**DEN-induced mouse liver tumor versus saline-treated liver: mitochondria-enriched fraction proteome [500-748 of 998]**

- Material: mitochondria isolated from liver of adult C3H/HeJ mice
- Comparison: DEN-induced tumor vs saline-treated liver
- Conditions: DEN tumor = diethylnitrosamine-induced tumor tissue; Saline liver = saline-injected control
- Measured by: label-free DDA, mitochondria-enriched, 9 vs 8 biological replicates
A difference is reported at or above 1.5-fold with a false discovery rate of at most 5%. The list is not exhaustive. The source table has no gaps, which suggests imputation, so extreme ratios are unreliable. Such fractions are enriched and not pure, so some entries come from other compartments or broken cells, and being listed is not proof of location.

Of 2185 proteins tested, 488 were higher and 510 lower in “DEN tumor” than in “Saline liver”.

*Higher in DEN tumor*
Pex6 [Q99LC9]: 2.4x; Dhcr7 [O88455]: 2.4x; Hspa13 [Q8BM72]: 2.4x; Mrps6 [P58064]: 2.3x; Ppib [P24369]: 2.3x; Sqor [Q9R112]: 2.3x; Apof [Q91V80]: 2.3x; Slc25a5 [P51881]: 2.3x; Acsl5 [Q8JZR0]: 2.3x; Uggt1 [Q6P5E4]: 2.3x; Lmf2 [Q8C3X8]: 2.3x; Ak4 [Q9WUR9]: 2.3x; Ermp1 [Q3UVK0]: 2.3x; Idi1 [P58044]: 2.3x; Rhot2 [Q8JZN7]: 2.3x; Mesd [Q9ERE7]: 2.3x; Ero1a [Q8R180]: 2.3x; Coro1a [O89053]: 2.3x; Hyou1 [Q9JKR6]: 2.3x; Atpaf1 [Q811I0]: 2.3x; Armc1 [Q9D7A8]: 2.3x; Hp [Q61646]: 2.3x; Fmo4 [Q8VHG0]: 2.2x; Rtcb [Q99LF4]: 2.2x; Prkcsh [O08795]: 2.2x; H6pd [Q8CFX1]: 2.2x; Vtn [P29788]: 2.2x; Ggcx [Q9QYC7]: 2.2x; Apoa5 [Q8C7G5]: 2.2x; Srp68 [Q8BMA6]: 2.2x.
Apob [E9Q414]: 2.2x; Hmox2 [O70252]: 2.2x; Hgsnat [Q3UDW8]: 2.2x; Mrpl4 [Q9DCU6]: 2.2x; Lrpap1 [P55302]: 2.2x; Rps23 [P62267]: 2.2x; Tmem214 [Q8BM55]: 2.2x; Comtd1 [Q8BIG7]: 2.1x; Acsl3 [Q9CZW4]: 2.1x; Vapb [Q9QY76]: 2.1x; Sumf2 [Q8BPG6]: 2.1x; Bdh1 [Q80XN0]: 2.1x; Pla2g12b [Q99P27]: 2.1x; Spcs1 [Q9D958]: 2.1x; Tomm40 [Q9QYA2]: 2.1x; Lias [Q99M04]: 2.1x; Pdia3 [P27773]: 2.1x; Agpat3 [Q9D517]: 2.1x; H1-4 [P43274]: 2.1x; C3 [P01027]: 2.1x; Cnpy3 [Q9DAU1]: 2.1x; H2-Q10 [P01898]: 2.1x; Tmx3 [Q8BXZ1]: 2.1x; Tm9sf1 [Q9DBU0]: 2.1x; Asph [Q8BSY0]: 2.1x; Isca2 [Q9DCB8]: 2.1x; Uso1 [Q9Z1Z0]: 2.1x; Clptm1 [Q8VBZ3]: 2.1x; Trmu [Q9DAT5]: 2.1x; Ociad1 [Q9CRD0]: 2.1x.
Wars2 [Q9CYK1]: 2x; Spryd4 [Q91WK1]: 2x; Metap1d [Q9CPW9]: 2x; Nucb1 [Q02819]: 2x; Hars2 [Q99KK9]: 2x; H4c1 [P62806]: 2x; Tmed4 [Q8R1V4]: 2x; C8a [Q8K182]: 2x; Hbb-b2 [P02089]: 2x; Txndc5 [Q91W90]: 2x; Vapa [Q9WV55]: 2x; Galnt2 [Q6PB93]: 2x; Mov10 [P23249]: 2x; Srsf3 [P84104]: 2x; Mrpl23 [O35972]: 2x; Cfh [P06909]: 2x; Tmem176b [Q9R1Q6]: 2x; Tmx1 [Q8VBT0]: 2x; Lrrc59 [Q922Q8]: 2x; Igfbp4 [P47879]: 2x; Mttp [O08601]: 2x; Gltpd2 [Q8K0R6]: 2x; Acot2 [Q9QYR9]: 2x; Rps17 [P63276]: 2x; Stt3a [P46978]: 2x; Ndufaf5 [A2APY7]: 2x; Atp13a1 [Q9EPE9]: 1.9x; Rpl23 [P62830]: 1.9x; Preb [Q9WUQ2]: 1.9x; Chchd6 [Q91VN4]: 1.9x.
Serpinf2 [Q61247]: 1.9x; Arsg [Q3TYD4]: 1.9x; Erp44 [Q9D1Q6]: 1.9x; Eef2 [P58252]: 1.9x; Masp2 [Q91WP0]: 1.9x; Nsdhl [Q9R1J0]: 1.9x; Ndufs3 [Q9DCT2]: 1.9x; Sco2 [Q8VCL2]: 1.9x; F9 [P16294]: 1.9x; Atad1 [Q9D5T0]: 1.9x; Zc3h15 [Q3TIV5]: 1.9x; Pros1 [Q08761]: 1.9x; Mmab [Q9D273]: 1.9x; Lgals3bp [Q07797]: 1.9x; Rpl11 [Q9CXW4]: 1.9x; Spcs3 [Q6ZWQ7]: 1.9x; Gldc [Q91W43]: 1.9x; Spcs2 [Q9CYN2]: 1.8x; Rplp0 [P14869]: 1.8x; Mrpl12 [Q9DB15]: 1.8x; Tmed9 [Q99KF1]: 1.8x; Cpt1a [P97742]: 1.8x; Fkbp2 [P45878]: 1.8x; Tufm [Q8BFR5]: 1.8x; Ssr4 [Q62186]: 1.8x; Serpinc1 [P32261]: 1.8x; Itpr2 [Q9Z329]: 1.8x; Sdf4 [Q61112]: 1.8x; Krt8 [P11679]: 1.8x; Soat2 [O88908]: 1.8x.
Colgalt1 [Q8K297]: 1.8x; Rplp2 [P99027]: 1.8x; Ica: 1.8x; Serpina10 [Q8R121]: 1.8x; Serpina1d [Q00897]: 1.8x.

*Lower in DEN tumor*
Arpc5 [Q9CPW4]: 2.5x; Acsm5 [Q8BGA8]: 2.5x; Mdh1 [P14152]: 2.4x; Ankfy1 [Q810B6]: 2.4x; Asgr2 [P24721]: 2.4x; Nectin2 [P32507]: 2.4x; Shmt1 [P50431]: 2.4x; Cyp2f2 [P33267]: 2.4x; Fah [P35505]: 2.4x; Hal [P35492]: 2.4x; Mtch1 [Q791T5]: 2.4x; Slc2a2 [P14246]: 2.4x; Adk [P55264]: 2.4x; Smpd1 [Q04519]: 2.4x.
Ces3a [Q63880]: 2.4x; Dpys [Q9EQF5]: 2.4x; Alas2 [P08680]: 2.4x; Pxmp2 [P42925]: 2.4x; Stom [P54116]: 2.3x; Lipa [Q9Z0M5]: 2.3x; Adh5 [P28474]: 2.3x; Asgr1 [P34927]: 2.3x; Pipox [Q9D826]: 2.3x; Vps35 [Q9EQH3]: 2.3x; Naprt [Q8CC86]: 2.3x; Fdx1 [P46656]: 2.3x; Acsm1 [Q91VA0]: 2.3x; Arl8b [Q9CQW2]: 2.3x.
Plbd2 [Q3TCN2]: 2.3x; Keg1 [Q9DCY0]: 2.3x; Atp1a1 [Q8VDN2]: 2.3x; Cyp2d10 [P24456]: 2.3x; Slc25a25 [A2ASZ8]: 2.3x; Acot4 [Q8BWN8]: 2.3x; Mat1a [Q91X83]: 2.3x; Sntb1 [Q99L88]: 2.3x; Gstk1 [Q9DCM2]: 2.3x; Aldh8a1 [Q8BH00]: 2.3x; Blvrb [Q923D2]: 2.3x; Baiap2 [Q8BKX1]: 2.3x; Actr3 [Q99JY9]: 2.2x; Rhoa [Q9QUI0]: 2.2x.
Gpd1l [Q3ULJ0]: 2.2x; Mthfd1 [Q922D8]: 2.2x; Scp2 [P32020]: 2.2x; Aldh3a2 [P47740]: 2.2x; Nudt12 [Q9DCN1]: 2.2x; Tysnd1 [Q9DBA6]: 2.2x; Gys2 [Q8VCB3]: 2.2x; Pacsin2 [Q9WVE8]: 2.2x; Wdr91 [Q7TMQ7]: 2.2x; Aadat [Q9WVM8]: 2.2x; Paics [Q9DCL9]: 2.2x; Ugt2b17 [P17717]: 2.2x; Pls3 [Q99K51]: 2.2x; Rac1 [P63001]: 2.2x.
Ugt1a9 [Q62452]: 2.2x; Rdh16 [O54909]: 2.2x; Phyh [O35386]: 2.2x; Abcd1 [P48410]: 2.2x; Pdzk1 [Q9JIL4]: 2.2x; Epb41l5 [Q8BGS1]: 2.2x; Nhsl3 [A2A7S8]: 2.2x; Pah [P16331]: 2.2x; Pex11b [Q9Z210]: 2.2x; Cyb5a [P56395]: 2.2x; Napg [Q9CWZ7]: 2.2x; Eif2s2 [Q99L45]: 2.2x; Eno1 [P17182]: 2.2x; Pex3 [Q9QXY9]: 2.1x.
Ppp2r1a [Q76MZ3]: 2.1x; Ctsc [P97821]: 2.1x; Aldh1a7 [O35945]: 2.1x; Alad [P10518]: 2.1x; Actn4 [P57780]: 2.1x; Ncln [Q8VCM8]: 2.1x; Lamp1 [P11438]: 2.1x; Comt [O88587]: 2.1x; Uroc1 [Q8VC12]: 2.1x; Pxn [Q8VI36]: 2.1x; Flot1 [O08917]: 2.1x; Ppt1 [O88531]: 2.1x; Pex10 [B1AUE5]: 2.1x; Cfl1 [P18760]: 2.1x.
Hagh [Q99KB8]: 2.1x; Prdx1 [P35700]: 2.1x; Arf4 [P61750]: 2x; Hsd17b11 [Q9EQ06]: 2x; Lsr [Q99KG5]: 2x; Lpp [Q8BFW7]: 2x; Gstp1 [P19157]: 2x; Agmat [A2AS89]: 2x; Scpep1 [Q920A5]: 2x; Gm4952 [Q5FW57]: 2x; A1cf [Q5YD48]: 2x; Ugt1a6 [Q64435]: 2x; Gstt3 [Q99L20]: 2x; Ccdc51 [Q3URS9]: 2x.
Fcgrt [Q61559]: 2x; Gnpat [P98192]: 2x; Pex11g [Q6P6M5]: 2x; Ptges3 [Q9R0Q7]: 2x; Macrod1 [Q922B1]: 2x; Amdhd1 [Q9DBA8]: 2x; Ctsf [Q9R013]: 2x; Slc6a13 [P31649]: 2x; Gpd1 [P13707]: 2x; Cpne3 [Q8BT60]: 2x; Gulo [P58710]: 2x; Ptgs1 [P22437]: 2x; Stx8 [O88983]: 2x; Abhd3 [Q91ZH7]: 1.9x.
Pi4k2a [Q2TBE6]: 1.9x; Rmnd1 [Q8CI78]: 1.9x; Nmnat1 [Q9EPA7]: 1.9x; Ide [Q9JHR7]: 1.9x; Rhog [P84096]: 1.9x; Pdlim1 [O70400]: 1.9x; Sri [Q6P069]: 1.9x; Tmem175 [Q9CXY1]: 1.9x; Capzb [P47757]: 1.9x; Abi1 [Q8CBW3]: 1.9x; Acad11 [Q80XL6]: 1.9x; Myo1b [P46735]: 1.9x.